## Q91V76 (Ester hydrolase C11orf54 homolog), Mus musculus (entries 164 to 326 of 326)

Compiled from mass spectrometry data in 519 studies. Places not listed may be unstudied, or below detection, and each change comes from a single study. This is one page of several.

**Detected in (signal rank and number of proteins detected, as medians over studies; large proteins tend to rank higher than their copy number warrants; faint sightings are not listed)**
• lymph node fibroblastic reticular cells: no. 1700 of 2800 (1 study)
• immortalized macrophages: no. 1900 of 3400 (2 studies, 930 to 3000)
• striatum: no. 2900 of 7800 (3 studies, 2400 to 3000)
• lung neutrophils: no. 2100 of 4000 (2 studies, 1800 to 2500)
• BV-2 cells: no. 2600 of 6000 (3 studies, 1700 to 4100)
• circle of Willis: no. 2100 of 4000 (1 study)
• heart left ventricle: no. 2200 of 4200 (1 study)
• MH22a cells: no. 2700 of 6300 (1 study)
• corpus callosum: no. 2500 of 5100 (2 studies, 2000 to 2900)
• Hoxb8 progenitor cells: no. 2400 of 4800 (1 study)
• left ventricle: no. 2400 of 4800 (3 studies, 2100 to 2500)
• RAW264.7 cells (Mus musculus with Streptococcus suis): no. 1900 of 2800 (1 study)
• retina: no. 2700 of 6100 (5 studies, 2300 to 3100)
• glomerular endothelial cells: no. 2200 of 4000 (1 study)
• heart: no. 2400 of 4700 (8 studies, middle half 2300 to 2700)
• peritoneal exudate cells: no. 2400 of 4700 (1 study)
• colon epithelium (Mus musculus with Citrobacter rodentium): no. 2900 of 6300 (1 study)
• blood basophils: no. 2200 of 3700 (1 study)
• CGR8 cells: no. 2800 of 6000 (1 study)
• tibialis anterior muscle: no. 2000 of 3000 (1 study)
• MutuDC cells: no. 3000 of 6400 (1 study)
• cortical GFP-negative cells: no. 2400 of 3900 (2 studies, 1700 to 3100)
• bone marrow neutrophils: no. 2300 of 3700 (2 studies, 2300 to 2400)
• E0771 cells: no. 2900 of 6000 (1 study)
• hematopoietic progenitor cells: no. 3100 of 6600 (1 study)
• gastruloids: no. 2700 of 5000 (1 study)
• synovial fluid cells: no. 2200 of 3100 (1 study)
• granulosa cells: no. 2200 of 3200 (1 study)
• ventral tegmental area: no. 2200 of 3200 (1 study)
• spinal cord neural stem cells: no. 2900 of 5400 (1 study)
• LM3 cells: no. 3000 of 5800 (1 study)
• spermatogonia: no. 3400 of 7300 (1 study)
• lung adenocarcinoma cells: no. 3000 of 5500 (1 study)
• kidney medullary cells: no. 2600 of 4200 (1 study)
• Hoxb8-derived neutrophils: no. 2500 of 3900 (1 study)
• fibroblasts: no. 3300 of 6400 (2 studies, 2900 to 3600)
• diaphragm: no. 3200 of 6100 (1 study)
• cortical neurons: no. 3100 of 5800 (6 studies, 1800 to 3500)
• embryonic stem cells: no. 3000 of 5300 (17 studies, middle half 2500 to 3400)
• small cell lung cancer cells: no. 3200 of 5700 (1 study)
• tenocytes: no. 3300 of 6200 (1 study)
• spermatocytes: no. 3500 of 7000 (1 study)
• CD8+ T cells: no. 3600 of 7400 (4 studies, 1900 to 4800)
• dentate gyrus granule cell layer: no. 2600 of 3700 (1 study)
• RAW264.7 cells: no. 3000 of 5100 (4 studies, 1200 to 3900)
• AML cells: no. 3200 of 5600 (1 study)
• anterior presomitic mesoderm: no. 3700 of 7500 (1 study)
• neural progenitor cells: no. 2900 of 4600 (2 studies, 1400 to 4500)
• cortical neurons (Mus musculus with West Nile virus): no. 3100 of 4800 (1 study)
• forearm bone: no. 3600 of 6400 (1 study)
• femur: no. 3600 of 6200 (1 study)
• somites: no. 3900 of 7500 (1 study)
• liver-recruited macrophages: no. 3100 of 4600 (1 study)
• hippocampal neurons: no. 4100 of 8000 (1 study)
• B cells: no. 4000 of 7500 (1 study)
• posterior presomitic mesoderm: no. 4100 of 7400 (1 study)
• Hepa 1-6 cells: no. 4400 of 7800 (1 study)
• hippocampal graft (Homo sapiens with Mus musculus): no. 4400 of 7600 (1 study)
• CD4+ T cells: no. 3900 of 5900 (2 studies, 3800 to 4000)
• B16-F10 cells: no. 4400 of 7400 (1 study)
• pelvis: no. 4000 of 6100 (1 study)
• BMA3.1A7 cells: no. 3800 of 5500 (1 study)
• T cells: no. 4600 of 7400 (1 study)
• J774A.1 cells: no. 4200 of 5900 (1 study)

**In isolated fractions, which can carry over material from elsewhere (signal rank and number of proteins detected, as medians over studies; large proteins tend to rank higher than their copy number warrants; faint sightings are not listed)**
• liver, cytoplasm: no. 390 of 6600 (1 study)
• liver, post-nuclear supernatant: no. 380 of 3800 (1 study)
• liver, membranes: no. 410 of 3500 (1 study)
• hepatocytes, culture medium: no. 290 of 1400 (1 study)
• cancer-associated fibroblasts, culture medium: no. 480 of 3400 (1 study)
• astrocytes, culture medium: no. 510 of 3400 (1 study)
• kidney, extracted fraction: no. 450 of 2300 (1 study)
• liver, extracellular vesicles: no. 400 of 1400 (1 study)

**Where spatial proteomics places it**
• cytosol: E14TG2a cells
• cytoplasm: liver

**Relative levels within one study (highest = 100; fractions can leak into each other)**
• podocytes 100, mesangial cells 76, glomerular endothelial cells 46
• kidney 100, liver 73, lung 47, heart 39, down to telencephalon 33
• kidney 100, liver 71, brain 8
• kidney 100, lung 4, spleen 2, thymus 1
• microglia 100, cultured microglia 42, BV-2 cells 10
• kidney 100, liver 48, brain 9
• kidney 100, gonadal adipose tissue 52, subcutaneous white adipose tissue 46, liver 39, down to heart 5
• fractions of neural stem cells: cytosol 100, whole 65, nucleus 12
• fractions of 4T1 cells: large extracellular vesicles 100, motile vesicles 94, 2800 g pellet 78, small extracellular vesicles 34, down to blebbisomes 30

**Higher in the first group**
• trametinib plus nintedanib (3 days) vs untreated, in secreted proteins in concentrated culture supernatant of mouse 9091 pancreatic cancer cells: 3.3x (n=3)
• trametinib plus nintedanib (7 days) vs untreated, in secreted proteins in concentrated culture supernatant of mouse 9091 pancreatic cancer cells: 3.6x (n=3)
• 12 weeks high-fat diet vs chow diet, in wild type, in brown adipose tissue of mice: 1.6x (n=4)
• lysolecithin lesion at 14 dpi vs no injection, in corpus callosum of mice: 1.5x (n=5)
• Beng50 vs untreated, wild-type cells, in cultured mouse cells with wild-type ZNG1: 2.3x (n=4)
• serum/LIF steady state vs 2iL ground state, in mouse E14Tg2a embryonic stem cells: quantified only in SL steady state (n=3)
• epiblast-like stem cells (72 h) vs 2iL ground state, in mouse E14Tg2a embryonic stem cells: quantified only in EpiLSC (n=3)
• 2iL to serum/LIF for 3 days vs 2iL, in mouse E14Tg2a embryonic stem cells: quantified only in SL day 3 (n=3)
• 2iL to serum/LIF for 7 days vs 2iL, in mouse E14Tg2a embryonic stem cells: quantified only in SL day 7 (n=3)
• 50 nM rapamycin (40 h) vs DMSO in Ctu1 knockout cells, in mouse EPP2 pancreatic cancer cells with doxycycline-induced Cas9: 1.7x (n=5)
• 2'-fucosyllactose supplementation vs none, both on a high-fat diet, in faeces of mice: 1.7x (n=9)
• heterozygous Chchd10 mutant knock-in vs wild type, in heart tissue of mice: 1.5x (n=4)
• high-fat diet-induced obesity vs chow-fed control, in inguinal white adipose tissue of adult male C57BL/6J mice: 2x (n=5)
• differentiated enterocyte-like state (Wnt inhibition with IWP-2) vs crypt-like state (Wnt stimulation with CHIR99021), in mini-gut organoids grown from mouse Lgr5+ intestinal stem cells in Matrigel: 2.8x (n=3)
• differentiated (Wnt inhibition, IWP-2) vs crypt-like (Wnt stimulation, CHIR99021), in mini-gut organoids grown in Matrigel from mouse Lgr5+ intestinal stem cells: 2.8x (n=3)
• 4 weeks vs 1 week of age, in kidney of C57BL/6J mice: 1.8x (n=10)
• 4 weeks vs 1 week of age, in liver of C57BL/6J mice: 1.6x (n=10)
• day 21 vs day 7 of osteogenic differentiation, in matrix vesicles isolated from extracellular matrix of MC3T3-E1 mouse osteoblast cultures: 1.9x (n=3)
• tirapazamine-resistant subline (kept in 5 µM tirapazamine) vs parental line, in mouse MH22a hepatoma cells: 1.3x (n=3)
• AdipoR1 knockout vs wild type, in neural retina of mice: quantified only in AdipoR1 KO retina (n=6)
• high-fat diet vs control diet, in subcutaneous white adipose tissue of adult male C57BL/6 mice: 2.1x (n=6)
• high-fat diet in low responders vs control diet, in subcutaneous white adipose tissue of adult male C57BL/6 mice: 1.7x (n=5)
• cold (5 °C) vs thermoneutral (30 °C), 3 weeks, in subcutaneous white adipose tissue of male C57BL/6J mice: 3.6x (n=5)

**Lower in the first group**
• low-quality vs standard-quality feeder layer, medium at 6 h, in conditioned medium of lethally irradiated mouse 3T3-J2 fibroblast feeder cells: 2.3x (n=3)
• Lactobacillus reuteri lysate vs untreated, day 8 of differentiation, in 3T3-L1 adipocytes differentiated in culture: 1.7x (n=4)
• activated vs naive, in primary B cells from mouse lymph nodes: 3.1x (n=3)
• anti-CD40 + IL-4 (40 h) vs naive, in B cells purified from lymph nodes of adult C57BL/6 mice: 2.3x (n=3)
• anti-IgM + anti-CD40 (40 h) vs naive, in B cells purified from lymph nodes of adult C57BL/6 mice: 1.6x (n=3)
• anti-IgM + anti-CD40 + IL-4 (40 h) vs naive, in B cells purified from lymph nodes of adult C57BL/6 mice: 2.5x (n=3)
• anti-IgM + IL-4 (40 h) vs naive, in B cells purified from lymph nodes of adult C57BL/6 mice: 2.5x (n=3)
• germ-free vs conventional microbiota, in cecum of adult female C57BL/6J mice: 1.8x (n=7)
• DSS colitis vs untreated, in FFPE colon tissue of mice: 1.9x (n=3)
• wild-type C. rodentium-attached cells (6 dpi) vs uninfected, in EpCAM+ colonic epithelial cells sorted from distal colon of C57BL/6 mice: 6.6x (n=3)
• CRM12 C. rodentium-attached cells (6 dpi) vs uninfected, in EpCAM+ colonic epithelial cells sorted from distal colon of C57BL/6 mice: 4.3x (n=3)
• C. rodentium-attached vs non-attached cells, wild-type infection at 6 dpi, in EpCAM+ colonic epithelial cells sorted from distal colon of C57BL/6 mice: 1.5x (n=3)
• C. rodentium-attached vs non-attached cells, CRM12 infection at 6 dpi, in EpCAM+ colonic epithelial cells sorted from distal colon of C57BL/6 mice: 1.6x (n=3)
• Hpb infection (day 14) vs naive, in mast cell ST2 cKO mice, in duodenum of adult MCPT5Cre x ST2f/f mast cell ST2 conditional knockout mice: 1.6x (n=4)
• Clpp knockout vs control, both with non-targeting siRNA, in immortalized mouse embryonic fibroblasts: quantified only in control (n=3)
• Lonp1 siRNA knockdown (48 h) vs non-targeting siRNA, in immortalized mouse embryonic fibroblasts: quantified only in control (n=3)
• 4 weeks high-fat diet then 4 weeks chow vs 8 weeks regular chow, in epididymal visceral white adipose tissue of mice: 2x (n=5)
• high-fat diet vs control diet, in faeces of mice: 3.7x (n=9)
• RDEB vs wild type, 3-4 weeks old, in forepaws of mice: 2.7x (n=3)
• 48 h vs 0 h, in mouse embryonic stem cell-derived gastruloids: 1.7x (n=3)
• 72 h vs 0 h, in mouse embryonic stem cell-derived gastruloids: 1.6x (n=3)
• 96 h vs 0 h, in mouse embryonic stem cell-derived gastruloids: 1.7x (n=3)
• Schistosoma mansoni infection (7 weeks) vs uninfected, in paraffin-embedded ileum of female C57BL/6 mice: 4.5x (n=3)
• LPS (6 h) vs untreated, in MARCKS knockout cells, in immortalized mouse macrophages with CRISPR MARCKS knockout: 1.9x (n=3)
• wild-type Citrobacter rodentium infection vs uninfected, in intestinal epithelial cells isolated from the colon of mice: 2.3x (n=2)
• unilateral ureteral obstruction vs sham operation, in kidney of adult mice: 5.7x (n=5)
• DEN-induced tumor vs saline-treated liver, in mitochondria isolated from liver of adult C3H/HeJ mice: 1.8x (n=8)
• Apc/Smad4 intestinal cancer cachexia vs wild-type littermates, males, in liver of C57BL/6N-background mice: 1.4x (n=2)
• SEKI melanoma xenograft cachexia vs tumour-free controls, females, in liver of BALB/c nude mice: 1.4x (n=2)
• CDAHFD vs regular chow, in liver of mice: 1.7x (n=6)
• hepatocyte Tsc1 knockout with RagA GTP vs wild type, in livers of adult female mice after 24 h fasting: 1.4x (n=4)
• C26 tumour-bearing cachexia vs PBS control, both vehicle-treated, in liver of adult male CD2F1 mice: 1.6x (n=4)
• long-acting glucagon analogue vs vehicle, chow diet, in liver of mice: 2x (n=4)
• APP NL-G-F knock-in vs wild type, 12 months old, in CD11b-positive microglia isolated from cerebrum of mice: 1.8x (n=3)
• postnatal day 5 vs day 2, in oocytes isolated from mouse ovaries: 2.2x (n=6)

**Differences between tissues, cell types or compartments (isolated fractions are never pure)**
• MoVes vs small EVs, in extracellular vesicles from mouse 4T1 breast cancer cells: 3x higher (n=3)
• abscess interface vs cortex, 10 days post infection, in Mus musculus: quantified only in Cortex 10 dpi (n=2)
• GFP-positive interneurons vs GFP-negative cells, both from sham mice, in Mus musculus: 3.1x lower (n=6)
• distal vs proximal colon epithelium, in Mus musculus: 3.2x lower (n=4)
• villi vs crypts, both pair-fed, in Mus musculus: 2.8x higher (n=7)
• kidney vs brain, in Mus musculus: 13x higher (n=2)
• kidney vs brain, in Mus musculus: 11x higher (n=2)
• abscess vs cortex, 4 days post infection, in Mus musculus: 4.9x lower (n=3)
• abscess vs cortex, 10 days post infection, in Mus musculus: quantified only in Cortex 10 dpi (n=2)
• Lgr5-high cells vs Lgr5-low cells, in Mus musculus: 1.7x lower (n=12)
• liver vs kidney, in Mus musculus: 1.4x lower (n=4)
• liver vs brain, in Mus musculus: 9.3x higher (n=2)
• liver vs brain, in Mus musculus: 5.3x higher (n=2)
• lung vs kidney, in Mus musculus: 27x lower (n=3)
• lung vs liver, in Mus musculus membranes: quantified only in Liver untreated (n=3)
• mesangial cells vs endothelial cells, in Mus musculus: 1.7x higher (n=5)
• nucleus vs whole cell input, in mouse neural stem cells: 5.4x lower (n=4)
• nucleus vs cytosol, in mouse neural stem cells: 8.3x lower (n=4)
• pDC vs cDC1, in Mus musculus: 2.3x higher (n=4)
• pDC vs cDC2, in Mus musculus: 5.8x higher (n=4)
• podocytes vs endothelial cells, in Mus musculus: 2.1x higher (n=5)
• preCFU-E vs preMegE, both wild type, in Mus musculus: 2.4x lower (n=3)